**Homo sapiens I1SRC5 UBE2L3/KRAS fusion protein**

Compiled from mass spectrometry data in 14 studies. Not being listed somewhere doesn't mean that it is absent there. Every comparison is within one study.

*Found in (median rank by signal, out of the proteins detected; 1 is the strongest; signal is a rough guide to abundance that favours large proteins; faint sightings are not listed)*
colon organoids: #180 of 2200 (1 study)
HMC3 cells: #600 of 8200 (1 study)
T2 cells: #490 of 4700 (1 study)
meningioma: #350 of 2100 (1 study)
meninges: #390 of 2400 (1 study)
gingival fibroblasts (Homo sapiens with Human alphaherpesvirus 1): #680 of 5200 (1 study)
breast: #980 of 7300 (1 study)
kidney organoids: #860 of 4200 (1 study)
SEM cells: #1200 of 8100 (1 study)
H9 embryonic stem cells: #1100 of 4600 (1 study)
leukocytes: #540 of 880 (1 study)
Mast97 cells: #2600 of 8700 (1 study)
MAST109 cells: #2600 of 8700 (1 study)
KCNR cells: #2700 of 8700 (1 study)
H1688 cells: #1400 of 2200 (1 study)
TIG-3 cells: #4200 of 6700 (1 study)

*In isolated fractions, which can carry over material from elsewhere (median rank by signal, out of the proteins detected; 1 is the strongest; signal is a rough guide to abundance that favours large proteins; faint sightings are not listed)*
Jurkat cells, SMA-resistant membranes: #84 of 1500 (1 study)
KG-1a cells, SMA-resistant membranes: #250 of 2700 (1 study)
K562 cells, SMA-resistant membranes: #130 of 710 (1 study)
HL-60 cells, SMA-resistant membranes: #330 of 1400 (1 study)